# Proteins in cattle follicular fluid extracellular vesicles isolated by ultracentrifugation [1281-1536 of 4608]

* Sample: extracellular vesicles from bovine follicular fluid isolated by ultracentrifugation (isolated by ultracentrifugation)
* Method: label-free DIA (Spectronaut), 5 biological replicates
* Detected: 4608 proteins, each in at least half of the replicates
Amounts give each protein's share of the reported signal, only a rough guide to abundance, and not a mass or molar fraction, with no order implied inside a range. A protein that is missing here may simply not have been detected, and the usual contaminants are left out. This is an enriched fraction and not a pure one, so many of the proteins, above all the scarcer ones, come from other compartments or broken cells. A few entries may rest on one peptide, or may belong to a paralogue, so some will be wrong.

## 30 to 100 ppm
Ribosomal protein L39 (A0A4W2F464); RING-type domain-containing protein (A0A4W2FLF9); RNA-directed DNA polymerase (A0A4W2FW79); Thymosin beta (A0A4W2H3D7); Ig-like domain-containing protein (A0A4W2HLY0); Medium-chain specific acyl-CoA dehydrogenase, mitochondrial (ACADM); Acetyl-CoA acetyltransferase 2 (ACAT2); Aconitase 1 (ACO1); Aconitate hydratase, mitochondrial (ACO2); ADAM metallopeptidase domain 17 (ADAM17); Adenylosuccinate lyase (ADSL); Adenylosuccinate synthetase isozyme 2 (ADSS).
Angiotensin II receptor associated protein (AGTRAP); Aminoacyl tRNA synthetase complex interacting multifunctional protein 1 (AIMP1); Delta-aminolevulinic acid dehydratase (ALAD); N-acetylglucosamine-6-phosphate deacetylase (AMDHD2); Aminopeptidase (ANPEP); AP-2 complex subunit sigma (AP2S1); Adaptor protein, phosphotyrosine interacting with PH domain and leucine zipper 2 (APPL2); ADP-ribosylation factor 6 (ARF6); ADP ribosylation factor guanine nucleotide exchange factor 2 (ARFGEF2); Rho GTPase activating protein 1 (ARHGAP1); Rho guanine nucleotide exchange factor 1 (ARHGEF1); ADP ribosylation factor like GTPase 1 (ARL1).
ADP ribosylation factor like GTPase 8B (ARL8B); Actin-related protein 2/3 complex subunit 3 (ARPC3); Aspartate beta-hydroxylase (ASPH); Calcium-transporting ATPase (ATP2B1); V-type proton ATPase subunit H (ATP6V1H); Barrier to autointegration factor 1 (BANF1); Baculoviral IAP repeat containing 6 (BIRC6); C1q and TNF related 3 (C1QTNF3); C1q and TNF related 6 (C1QTNF6); calcium/calmodulin-dependent protein kinase (CAMK2G); Calpain-2 catalytic subunit (CAPN2); Capping protein regulator and myosin 1 linker 1 (CARMIL1).
Coiled-coil domain containing 8 (CCDC8); Tetraspanin (CD151); CD3e molecule associated protein (CD3EAP); CD99 molecule (Xg blood group) (CD99); Hsp90 co-chaperone Cdc37 (CDC37); Cadherin 2 (CDH2); Chymotrypsin like elastase 1 (CELA1); Choline/ethanolamine phosphotransferase 1 (CEPT1); Carbohydrate sulfotransferase (CHST11); Clustered mitochondria protein homolog (CLUH); Dynein light intermediate chain (CMTM4); CKLF like MARVEL transmembrane domain containing 6 (CMTM6).
Cornichon family AMPA receptor auxiliary protein 4 (CNIH4); poly(A)-specific ribonuclease (CNOT6L); CCR4-NOT transcription complex subunit 9 (CNOT9); Collagen type XII alpha 1 chain (COL12A1); COMM domain containing 7 (COMMD7); Cartilage oligomeric matrix protein (COMP); COP9 signalosome subunit 8 (COPS8); Carboxypeptidase Q (CPQ); Cysteine rich secretory protein LCCL domain containing 2 (CRISPLD2); Cold shock domain containing E1 (CSDE1); Cathepsin F (CTSF); Cullin 2 (CUL2).
Cullin 5 (CUL5); CutA divalent cation tolerance homolog (CUTA); Cytochrome b5 (CYB5A); RNA helicase (DDX21); deoxyribose-phosphate aldolase (DERA); Dmx like 1 (DMXL1); DnaJ heat shock protein family (Hsp40) member C13 (DNAJC13); Dedicator of cytokinesis 7 (DOCK7); DR1 associated protein 1 (DRAP1); Developmentally regulated GTP binding protein 1 (DRG1); Developmentally regulated GTP binding protein 2 (DRG2); dTMP kinase (DTYMK).
Dynein light chain Tctex-type 1 (DYNLT1); Enhancer of mRNA-decapping protein 4 (EDC4); EGF containing fibulin extracellular matrix protein 1 (EFEMP1); eIF-2B GDP-GTP exchange factor subunit epsilon (EIF2B5); Eukaryotic translation initiation factor 4B (EIF4B); Elastin microfibril interfacer 1 (EMILIN1); Ectonucleotide pyrophosphatase/phosphodiesterase 1 (ENPP1); Fc fragment of IgG receptor and transporter (FCGRT); Farnesyl pyrophosphate synthase (FDPS); Fumarate hydratase, mitochondrial (FH); Mitochondrial fission 1 protein (FIS1); peptidylprolyl isomerase (FKBP5).
Fascin (FSCN1); Fucose mutarotase (FUOM); FUS RNA binding protein (FUS); Polypeptide N-acetylgalactosaminyltransferase (GALNT7); GTPase activating protein and VPS9 domains 1 (GAPVD1); Glycine--tRNA ligase (GARS1); Gem nuclear organelle associated protein 5 (GEMIN5); Dehydrogenase/reductase 11 (GGNBP2); GDP-mannose pyrophosphorylase A (GMPPA); GMP reductase (GMPR2); G protein subunit alpha 11 (GNA11); G protein subunit alpha q (GNAQ).
Golgi reassembly stacking protein 2 (GORASP2); Gephyrin (GPHN); Gremlin 1, DAN family BMP antagonist (GREM1); General transcription factor IIIC subunit 4 (GTF3C4); GTP binding protein 1 (GTPBP1); GULP PTB domain containing engulfment adaptor 1 (GULP1); H1.2 linker histone, cluster member (H1-2); Histidine--tRNA ligase, cytoplasmic (HARS1); Histone acetyltransferase type B catalytic subunit (HAT1); High mobility group box 2 (HMGB2); heme oxygenase (biliverdin-producing) (HMOX1); Hydroxysteroid 17-beta dehydrogenase 12 (HSD17B12).
HtrA serine peptidase 3 (HTRA3); Insulin-like growth factor-binding protein 2 (IGFBP2); Insulin like growth factor binding protein 6 (IGFBP6); Hedgehog protein (IHH); Inosine-5'-monophosphate dehydrogenase (IMPDH1); Inosine-5'-monophosphate dehydrogenase (IMPDH2); Integrin subunit alpha 4 (ITGA4); Potassium channel tetramerization domain containing 10 (KCTD10); Lysine-specific demethylase (KDM3B); Kinesin light chain (KLC4); Delta(14)-sterol reductase LBR (LBR); LIM and senescent cell antigen-like-containing domain protein (LIMS1).
Lamin B2 (LMNB2); Histone H2A (LOC113880713); glutathione transferase (LOC113881265); DNA-directed RNA polymerases I and III subunit RPAC2 (LOC113902359); Lysyl oxidase homolog (LOX); Leucine rich repeat containing 17 (LRRC17); Leucine rich repeat containing 40 (LRRC40); Leucine rich repeat containing 59 (LRRC59); U6 snRNA-associated Sm-like protein LSm4 (LSM4); LSM6 homolog, U6 small nuclear RNA and mRNA degradation associated (LSM6); Terpene cyclase/mutase family member (LSS); Melanoma-associated antigen D4 (MAGED1).
Microtubule associated protein 1B (MAP1B); Metallo-beta-lactamase domain containing 2 (MBLAC2); Methionine aminopeptidase 2 (METAP2); Methyltransferase like 26 (METTL26); Microfibril associated protein 4 (MFAP4); Alpha-1,3-mannosyl-glycoprotein 2-beta-N-acetylglucosaminyltransferase (MGAT1); RING-type E3 ubiquitin transferase (MKRN1); Matrix metalloproteinase-14 (MMP14); Matrix metallopeptidase 19 (MMP19); Ribosome assembly factor mrt4 (MRTO4); DNA mismatch repair protein (MSH2); DNA mismatch repair protein (MSH6).
Metastasis associated 1 (MTA1); Mucin 13, cell surface associated (MUC13); Multivesicular body subunit 12A (MVB12A); Mevalonate kinase (MVK); MYC binding protein (MYCBP); Myosin IC (MYO1C); Mitotic spindle organizing protein 2B (MZT2B); N-alpha-acetyltransferase 35, NatC auxiliary subunit (NAA35); Nucleosome assembly protein 1 like 4 (NAP1L4); Cytochrome b5 type B (NIP7); NFKB inhibitor interacting Ras like 2 (NKIRAS2); Nucleoside diphosphate kinase (NME3).
N-myc and STAT interactor (NMI); Protein N-terminal glutamine amidohydrolase (NTAQ1); Obscurin like cytoskeletal adaptor 1 (OBSL1); UDP-N-acetylglucosamine--peptide N-acetylglucosaminyltransferase 110 kDa subunit (OGT); non-specific serine/threonine protein kinase (OXSR1); Protein kinase C and casein kinase substrate in neurons 2 (PACSIN2); Palladin, cytoskeletal associated protein (PALLD); Par-3 family cell polarity regulator (PARD3); Proliferating cell nuclear antigen (PCNA); Pyridoxal kinase (PDXK); Peroxisomal biogenesis factor 5 (PEX5); Prefoldin subunit 1 (PFDN1).
ATP-dependent 6-phosphofructokinase (PFKM); Phosphoglucomutase 1 (PGM1); Phosphatidylinositol-5-phosphate 4-kinase type 2 alpha (PIP4K2A); Phospholipase B-like (PLBD2); Plexin B2 (PLXNB2); Protein O-linked-mannose beta-1,2-N-acetylglucosaminyltransferase (POMGNT1); Amidophosphoribosyltransferase (PPAT); Protein kinase AMP-activated non-catalytic subunit gamma 1 (PRKAG1); Glucosidase 2 subunit beta (PRKCSH); Protein Z, vitamin K dependent plasma glycoprotein (PROZ); Pre-mRNA processing factor 4 (PRPF4); Proteasome activator subunit 1 (PSME1).
Paraspeckle component 1 (PSPC1); Purine rich element binding protein B (PURB); PWP1 homolog, endonuclein (PWP1); Alpha-1,4 glucan phosphorylase (PYGB); Sulfhydryl oxidase (QSOX2); RAB13, member RAS oncogene family (RAB13); RAB6B, member RAS oncogene family (RAB6B); RAD50 double strand break repair protein (RAD50); RAS like proto-oncogene A (RALA); RAN binding protein 1 (RANBP1); REST corepressor 1 (RCOR1); Receptor expression-enhancing protein (REEP5).
RING-type E3 ubiquitin transferase (RNF126); E3 ubiquitin protein ligase (RNF40); mRNA cap guanine-N7 methyltransferase (RNMT); Replication protein A subunit (RPA1); Replication protein A3 (RPA3); Large ribosomal subunit protein eL38 (RPL38); Dolichyl-diphosphooligosaccharide--protein glycosyltransferase subunit 2 (RPN2); Ribosomal L1 domain containing 1 (RSL1D1); serine--tRNA ligase (SARS1); Secretory carrier-associated membrane protein (SCAMP3); Sec1 family domain containing 1 (SCFD1); Protein transport protein SEC23 (SEC23B).
Selenoprotein P (SELENOP); Septin (SEPTIN11); Solute carrier family 27 member 1 (SLC27A1); Solute carrier family 3 member 2 (SLC3A2); non-specific serine/threonine protein kinase (SLK); SWI/SNF related, matrix associated, actin dependent regulator of chromatin, subfamily e, member 1 (SMARCE1); Structural maintenance of chromosomes protein (SMC4); Small nuclear ribonucleoprotein U5 subunit 40 (SNRNP40); Sorting nexin-2 (SNX2); Signal peptidase complex subunit 2 (SPCS2); Signal peptidase complex subunit 3 (SPCS3); Sphingolipid transporter 1 (putative) (SPNS1).
Signal recognition particle 19 kDa protein (SRP19); Signal recognition particle 54 kDa protein (SRP54); SRSF protein kinase 2 (SRPK2); Stathmin 1 (STMN1); Striatin interacting protein 1 (STRIP1); Succinate--CoA ligase (SUCLA2); TAP binding protein like (TAPBPL); threonine--tRNA ligase (TARS1); Fibulin 5 (TC2N); Tudor domain containing 9 (TDRD9); Thrombospondin 4 (THBS4); Thy-1 cell surface antigen (THY1).
Transmembrane p24 trafficking protein 4 (TMED4); Transmembrane emp24 domain-containing protein 9 (TMED9); Transmembrane protein 168 (TMEM168); Thymopoietin (TMPO); DNA topoisomerase I (TOP1); Torsin (TOR1B); non-specific serine/threonine protein kinase (TP53RK); Tropomyosin 1 (TPM1); Trafficking protein particle complex subunit (TRAPPC4); Multifunctional methyltransferase subunit TRM112-like protein (TRMT112); Translin (TSN); Protein tweety homolog (TTYH3).
U2 small nuclear RNA auxiliary factor 1 (U2AF1); SUMO-activating enzyme subunit 2 (UBA2); NEDD8-activating enzyme E1 catalytic subunit (UBA3); Ubiquitin conjugating enzyme E2 N (UBE2N); Ubiquitin carboxyl-terminal hydrolase (UCHL5); UDP-glucose 6-dehydrogenase (UGDH); Uracil phosphoribosyltransferase homolog (UPRT); UDP-glucuronic acid decarboxylase 1 (UXS1); Prefoldin subunit 3 (VBP1); Vacuolar protein sorting-associated protein 29 (VPS29); vesicle-fusing ATPase (VPS4A); WAPL cohesin release factor (WAPL).
WASH complex subunit 5 (WASHC5); WAS/WASL interacting protein family member 3 (WIPF3); X-ray repair cross complementing 5 (XRCC5); Zinc finger protein 703 (ZNF703).